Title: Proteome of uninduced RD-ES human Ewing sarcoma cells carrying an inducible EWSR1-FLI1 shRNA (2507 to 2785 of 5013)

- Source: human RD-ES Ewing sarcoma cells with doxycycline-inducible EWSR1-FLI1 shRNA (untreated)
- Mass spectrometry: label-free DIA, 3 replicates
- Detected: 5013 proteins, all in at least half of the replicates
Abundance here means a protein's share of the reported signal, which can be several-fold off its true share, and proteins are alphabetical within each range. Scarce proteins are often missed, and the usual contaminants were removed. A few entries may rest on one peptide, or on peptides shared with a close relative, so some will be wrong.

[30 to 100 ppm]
- ABI1 – Abl interactor 1
- ACSL4 – Long-chain-fatty-acid--CoA ligase 4
- ACTR1B – Beta-centractin
- ADISSP – Adipose-secreted signaling protein
- ADPGK – ADP-dependent glucokinase
- AGO2 – Protein argonaute-2
- ATL2 – Atlastin-2
- BPI – Bactericidal permeability-increasing protein
- CA1 – Carbonic anhydrase 1
- CBR3 – Carbonyl reductase [NADPH] 3
- CHD1 – Chromodomain-helicase-DNA-binding protein 1
- CMTR1 – Cap-specific mRNA (nucleoside-2'-O-)-methyltransferase 1
- CNPY2 – Protein canopy homolog 2
- COL6A3 – Collagen alpha-3(VI) chain
- CSNK2A1 – Casein kinase II subunit alpha
- CTBP2 – C-terminal-binding protein 2
- CUL4A – Cullin-4A
- DAB2 – Disabled homolog 2
- DARS2 – Aspartate--tRNA ligase, mitochondrial
- DCLK1 – Serine/threonine-protein kinase DCLK1
- DIS3L2 – DIS3-like exonuclease 2
- DNAJC3 – DnaJ homolog subfamily C member 3
- DTD1 – D-aminoacyl-tRNA deacylase 1
- ELP4 – Elongator complex protein 4
- ERBIN – Erbin
- ESF1 – ESF1 homolog
- FARP1 – FERM, ARHGEF and pleckstrin domain-containing protein 1
- GKAP1 – G kinase-anchoring protein 1
- GNE – Bifunctional UDP-N-acetylglucosamine 2-epimerase/N-acetylmannosamine kinase
- GNPAT – Dihydroxyacetone phosphate acyltransferase
- GOLGA2 – Golgin subfamily A member 2
- GPX8 – Probable glutathione peroxidase 8
- GTF2F1 – General transcription factor IIF subunit 1
- HAS1 – Hyaluronan synthase 1
- HDHD5 – Haloacid dehalogenase-like hydrolase domain-containing 5
- IFT25 – Intraflagellar transport protein 25 homolog
- IFT88 – Intraflagellar transport protein 88 homolog
- IPO11 – Importin-11
- LAMA2 – Laminin subunit alpha-2
- LTN1 – E3 ubiquitin-protein ligase listerin
- MAN2B1 – Lysosomal alpha-mannosidase
- MRPL22 – Large ribosomal subunit protein uL22m
- MRPL49 – Large ribosomal subunit protein mL49
- MRPS5 – Small ribosomal subunit protein uS5m
- MTMR6 – Phosphatidylinositol-3,5-bisphosphate 3-phosphatase MTMR6
- NDRG3 – Protein NDRG3
- NDUFB10 – NADH dehydrogenase [ubiquinone] 1 beta subcomplex subunit 10
- NOP16 – Nucleolar protein 16
- NPAT – Protein NPAT
- NPC2 – NPC intracellular cholesterol transporter 2
- NUTF2 – Nuclear transport factor 2
- PCCA – Propionyl-CoA carboxylase alpha chain, mitochondrial
- PCNP – PEST proteolytic signal-containing nuclear protein
- PDS5B – Sister chromatid cohesion protein PDS5 homolog B
- PHC2 – Polyhomeotic-like protein 2
- PKN1 – Serine/threonine-protein kinase N1
- PLBD2 – Putative phospholipase B-like 2
- PLK1 – Serine/threonine-protein kinase PLK1
- POLD3 – DNA polymerase delta subunit 3
- PPAT – Amidophosphoribosyltransferase
- PPP4R1 – Serine/threonine-protein phosphatase 4 regulatory subunit 1
- PUS7 – Pseudouridylate synthase 7 homolog
- RHOB – Rho-related GTP-binding protein RhoB
- RHOG – Rho-related GTP-binding protein RhoG
- RHOT2 – Mitochondrial Rho GTPase 2
- RPL37 – Large ribosomal subunit protein eL37
- RRP9 – U3 small nucleolar RNA-interacting protein 2
- SCP2 – Sterol carrier protein 2
- SDAD1 – Protein SDA1 homolog
- SMNDC1 – Survival of motor neuron-related-splicing factor 30
- SNRPB – Small nuclear ribonucleoprotein-associated proteins B and B'
- STMN2 – Stathmin-2
- TACC2 – Transforming acidic coiled-coil-containing protein 2
- TANC1 – Protein TANC1
- TBC1D13 – TBC1 domain family member 13
- TOMM5 – Mitochondrial import receptor subunit TOM5 homolog
- TRAPPC3 – Trafficking protein particle complex subunit 3
- TRRAP – Transformation/transcription domain-associated protein
- TTC1 – Tetratricopeptide repeat protein 1
- TTC14 – Tetratricopeptide repeat protein 14
- UBE4A – Ubiquitin conjugation factor E4 A
- UBLCP1 – Ubiquitin-like domain-containing CTD phosphatase 1
- WDR26 – WD repeat-containing protein 26

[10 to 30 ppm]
- AACS – Acetoacetyl-CoA synthetase
- ABHD6 – Monoacylglycerol lipase ABHD6
- ACTB – Actin, cytoplasmic 1
- ADAM10 – Disintegrin and metalloproteinase domain-containing protein 10
- ADD3 – Gamma-adducin
- AK1 – Adenylate kinase isoenzyme 1
- AK5 – Adenylate kinase isoenzyme 5
- AKAP8 – A-kinase anchor protein 8
- ANKRD35 – Ankyrin repeat domain-containing protein 35
- AP2S1 – AP-2 complex subunit sigma
- AP3S1 – AP-3 complex subunit sigma-1
- ARL2BP – ADP-ribosylation factor-like protein 2-binding protein
- ARMT1 – Damage-control phosphatase ARMT1
- ASH2L – Set1/Ash2 histone methyltransferase complex subunit ASH2
- ATG7 – Ubiquitin-like modifier-activating enzyme ATG7
- ATP2C1 – Calcium-transporting ATPase type 2C member 1
- ATP5ME – ATP synthase F(0) complex subunit e, mitochondrial
- ATP6AP1 – V-type proton ATPase subunit S1
- ATRX – Transcriptional regulator ATRX
- AUP1 – Lipid droplet-regulating VLDL assembly factor AUP1
- BPNT2 – Golgi-resident adenosine 3',5'-bisphosphate 3'-phosphatase
- BRI3BP – BRI3-binding protein
- C8orf33 – UPF0488 protein C8orf33
- CAMSAP1 – Calmodulin-regulated spectrin-associated protein 1
- CAPN5 – Calpain-5
- CBL – E3 ubiquitin-protein ligase CBL
- CCNB1 – G2/mitotic-specific cyclin-B1
- CD2AP – CD2-associated protein
- CDC27 – Cell division cycle protein 27 homolog
- CDKN2AIP – CDKN2A-interacting protein
- CECR2 – Chromatin remodeling regulator CECR2
- CGN – Cingulin
- CHAF1B – Chromatin assembly factor 1 subunit B
- CHD8 – Chromodomain-helicase-DNA-binding protein 8
- CHMP3 – Charged multivesicular body protein 3
- CIAO1 – Probable cytosolic iron-sulfur protein assembly protein CIAO1
- CNOT2 – CCR4-NOT transcription complex subunit 2
- COPG2 – Coatomer subunit gamma-2
- COPS7B – COP9 signalosome complex subunit 7b
- COX7A2 – Cytochrome c oxidase subunit 7A2, mitochondrial
- CPNE3 – Copine-3
- CPVL – Probable serine carboxypeptidase CPVL
- CRABP1 – Cellular retinoic acid-binding protein 1
- CROCC – Rootletin
- CSTF2 – Cleavage stimulation factor subunit 2
- CTH – Cystathionine gamma-lyase
- DCUN1D5 – DCN1-like protein 5
- DECR1 – 2,4-dienoyl-CoA reductase [(3E)-enoyl-CoA-producing], mitochondrial
- DHPS – Deoxyhypusine synthase
- DNAJC10 – DnaJ homolog subfamily C member 10
- DNMBP – Dynamin-binding protein
- DPF2 – Zinc finger protein ubi-d4
- DR1 – Protein Dr1
- DRG2 – Developmentally-regulated GTP-binding protein 2
- EFL1 – Elongation factor-like GTPase 1
- EIF2D – Eukaryotic translation initiation factor 2D
- ENSA – Alpha-endosulfine
- EPN3 – Epsin-3
- ERGIC1 – Endoplasmic reticulum-Golgi intermediate compartment protein 1
- ERGIC3 – Endoplasmic reticulum-Golgi intermediate compartment protein 3
- ERI1 – 3'-5' exoribonuclease 1
- EXOC6 – Exocyst complex component 6
- EXOC6B – Exocyst complex component 6B
- FAM171A2 – Protein FAM171A2
- FAM50A – Protein FAM50A
- FOXK1 – Forkhead box protein K1
- GABPA – GA-binding protein alpha chain
- GBA1 – Lysosomal acid glucosylceramidase
- GBE1 – 1,4-alpha-glucan-branching enzyme
- GIMAP4 – GTPase IMAP family member 4
- GJA1 – Gap junction alpha-1 protein
- GNPDA2 – Glucosamine-6-phosphate deaminase 2
- GPHN – Gephyrin
- GPKOW – G-patch domain and KOW motifs-containing protein
- GYG1 – Glycogenin-1
- HYPK – Huntingtin-interacting protein K
- IGSF8 – Immunoglobulin superfamily member 8
- IPO13 – Importin-13
- IQGAP3 – Ras GTPase-activating-like protein IQGAP3
- IVD – Isovaleryl-CoA dehydrogenase, mitochondrial
- KIF3A – Kinesin-like protein KIF3A
- KRT18 – Keratin, type I cytoskeletal 18
- KYNU – Kynureninase
- L3HYPDH – Trans-3-hydroxy-L-proline dehydratase
- LACTB2 – Endoribonuclease LACTB2
- LAMP1 – Lysosome-associated membrane glycoprotein 1
- LARP4B – La-related protein 4B
- LCMT1 – Leucine carboxyl methyltransferase 1
- LEMD3 – Inner nuclear membrane protein Man1
- LMAN2L – VIP36-like protein
- LONP2 – Lon protease homolog 2, peroxisomal
- LSM12 – Protein LSM12
- LTV1 – Protein LTV1 homolog
- LUZP1 – Leucine zipper protein 1
- MAN1A2 – Mannosyl-oligosaccharide 1,2-alpha-mannosidase IB
- MAN1B1 – Endoplasmic reticulum mannosyl-oligosaccharide 1,2-alpha-mannosidase
- MAP3K21 – Mitogen-activated protein kinase kinase kinase 21
- MAPRE2 – Microtubule-associated protein RP/EB family member 2
- MEN1 – Menin
- METTL16 – RNA N(6)-adenosine-methyltransferase METTL16
- MFN2 – Mitofusin-2
- MLH1 – DNA mismatch repair protein Mlh1
- MPRIP – Myosin phosphatase Rho-interacting protein
- MRPL1 – Large ribosomal subunit protein uL1m
- MRPL13 – Large ribosomal subunit protein uL13m
- MRPL21 – Large ribosomal subunit protein bL21m
- MRPL39 – Large ribosomal subunit protein mL39
- MRPL46 – Large ribosomal subunit protein mL46
- MRPL58 – Large ribosomal subunit protein mL62
- MRPL9 – Large ribosomal subunit protein bL9m
- MRPS18A – Large ribosomal subunit protein mL66
- MYO5A – Unconventional myosin-Va
- MYO6 – Unconventional myosin-VI
- NADK2 – NAD kinase 2, mitochondrial
- NAPG – Gamma-soluble NSF attachment protein
- NARS2 – Asparaginyl-tRNA synthetase
- NCSTN – Nicastrin
- NEU2 – Sialidase-2
- NOB1 – RNA-binding protein NOB1
- NOL10 – Nucleolar protein 10
- NUP210 – Nuclear pore membrane glycoprotein 210
- NUP35 – Nucleoporin NUP35
- NUP58 – Nucleoporin p58/p45
- PAK1IP1 – p21-activated protein kinase-interacting protein 1
- PBRM1 – Protein polybromo-1
- PCNT – Pericentrin
- PDXDC1 – Pyridoxal-dependent decarboxylase domain-containing protein 1
- PEF1 – Peflin
- PI4KA – Phosphatidylinositol 4-kinase alpha
- PIBF1 – Progesterone-induced-blocking factor 1
- PIGK – GPI-anchor transamidase
- PIP4K2B – Phosphatidylinositol 5-phosphate 4-kinase type-2 beta
- PITHD1 – PITH domain-containing protein 1
- PLS1 – Plastin-1
- POLA2 – DNA polymerase alpha subunit B
- POLE3 – DNA polymerase epsilon subunit 3
- POLR1B – DNA-directed RNA polymerase I subunit RPA2
- POLR3B – DNA-directed RNA polymerase III subunit RPC2
- PPIH – Peptidyl-prolyl cis-trans isomerase H
- PRKCA – Protein kinase C alpha type
- PYCR2 – Pyrroline-5-carboxylate reductase 2
- QPRT – Nicotinate-nucleotide pyrophosphorylase [carboxylating]
- QSOX2 – Sulfhydryl oxidase 2
- QTRT1 – Queuine tRNA-ribosyltransferase catalytic subunit 1
- RAB13 – Ras-related protein Rab-13
- RAB3B – Ras-related protein Rab-3B
- RAB8A – Ras-related protein Rab-8A
- RAPGEF6 – Rap guanine nucleotide exchange factor 6
- RGS10 – Regulator of G-protein signaling 10
- RIC1 – Guanine nucleotide exchange factor subunit RIC1
- RIOK2 – Serine/threonine-protein kinase RIO2
- RPE65 – Retinoid isomerohydrolase
- RPS6KA3 – Ribosomal protein S6 kinase alpha-3
- SACM1L – Phosphatidylinositol-3-phosphatase SAC1
- SEC24B – Protein transport protein Sec24B
- SENP3 – Sentrin-specific protease 3
- SEPTIN8 – Septin-8
- SERPINE2 – Glia-derived nexin
- SLC38A2 – Sodium-coupled neutral amino acid symporter 2
- SORT1 – Sortilin
- SQLE – Squalene monooxygenase
- STRIP1 – Striatin-interacting protein 1
- SUFU – Suppressor of fused homolog
- SUN1 – SUN domain-containing protein 1
- SYNJ2BP – Synaptojanin-2-binding protein
- TAB1 – TGF-beta-activated kinase 1 and MAP3K7-binding protein 1
- TAF6 – Transcription initiation factor TFIID subunit 6
- TFAM – Transcription factor A, mitochondrial
- TFB2M – Dimethyladenosine transferase 2, mitochondrial
- THBS1 – Thrombospondin-1
- THOC3 – THO complex subunit 3
- THOC5 – THO complex subunit 5
- TMA16 – Translation machinery-associated protein 16
- TOE1 – Target of EGR1 protein 1
- TOR1AIP2 – Torsin-1A-interacting protein 2
- TP53RK – EKC/KEOPS complex subunit TP53RK
- TRIP10 – Cdc42-interacting protein 4
- TRMT1L – tRNA (guanine(27)-N(2))-dimethyltransferase
- TTC27 – Tetratricopeptide repeat protein 27
- TXLNG – Gamma-taxilin
- TXNDC17 – Thioredoxin domain-containing protein 17
- UBE2D3 – Ubiquitin-conjugating enzyme E2 D3
- UBE3C – Ubiquitin-protein ligase E3C
- UBR7 – Putative E3 ubiquitin-protein ligase UBR7
- UBXN7 – UBX domain-containing protein 7
- UQCRB – Cytochrome b-c1 complex subunit 7
- USP48 – Ubiquitin carboxyl-terminal hydrolase 48
- VIL1 – Villin-1
- VMP1 – Vacuole membrane protein 1
- VPS16 – Vacuolar protein sorting-associated protein 16 homolog
- YARS2 – Tyrosine--tRNA ligase, mitochondrial
- ZC3H12D – Probable ribonuclease ZC3H12D
- ZC3H7B – Zinc finger CCCH domain-containing protein 7B
- ZC3HAV1L – Zinc finger CCCH-type antiviral protein 1-like
- ZNF428 – Zinc finger protein 428
- ZNF444 – Zinc finger protein 444